# Sus scrofa MSRB3 methionine sulfoxide reductase B3

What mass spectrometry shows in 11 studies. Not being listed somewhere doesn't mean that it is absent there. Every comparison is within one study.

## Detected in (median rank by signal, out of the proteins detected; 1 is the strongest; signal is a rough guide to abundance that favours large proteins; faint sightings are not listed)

  skeletal muscle; rank 330 of 780 (1 study)
  heart left ventricle; rank 790 of 2400 (2 studies, 760 to 820)
  left ventricle; rank 1200 of 5000 (1 study)
  left atrium; rank 1200 of 5200 (1 study)
  fermented sausage (Sus scrofa with Lactococcus lactis); rank 770 of 1900 (1 study)
  right ventricle; rank 1300 of 5000 (1 study)
  right atrium; rank 1400 of 5200 (1 study)
  longissimus dorsi muscle; rank 1500 of 5100 (1 study)
  lung; rank 1700 of 4600 (1 study)
  skeletal muscle; rank 1800 of 3000 (1 study)
  lung lower lobe; rank 2200 of 3200 (1 study)
  pancreatic ductal organoids; rank 4900 of 8300 (1 study)

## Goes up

  360 days vs 60 days of age [backfat of Ningxiang barrow pigs]: 1.3× (n=3)
  6 months vs 0 months old, large-body Lijiang pigs [longissimus dorsi muscle of large-body Lijiang pigs]: 1.5× (n=3)